== Translation elongation factor EFG/EF2, LepA-related___(1 of 1) K03596 - GTP-binding protein LepA (lepA) (LPA1) in Chlamydomonas reinhardtii [CHLRE_03g165000v5] ==

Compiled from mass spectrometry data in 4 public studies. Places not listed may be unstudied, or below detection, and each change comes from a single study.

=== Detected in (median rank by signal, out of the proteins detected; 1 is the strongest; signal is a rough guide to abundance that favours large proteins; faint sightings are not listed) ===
- cultured cells [#1100 of 2900 (4 studies, 1000 to 1300)]

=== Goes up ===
- high light for 24 h vs normal light [Chlamydomonas reinhardtii cells grown photoautotrophically in TP medium (strains CC-124, CC-125 and CC-4375 IFT46::YFP)]: 1.6-fold (n=12)

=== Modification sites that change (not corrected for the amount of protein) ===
- S582 phosphorylation (CHLRE_03g165000v5): high light for 24 h vs normal light [Chlamydomonas reinhardtii cells grown photoautotrophically in TP medium (strains CC-124, CC-125 and CC-4375 IFT46::YFP)]: 2.9-fold higher (n=12)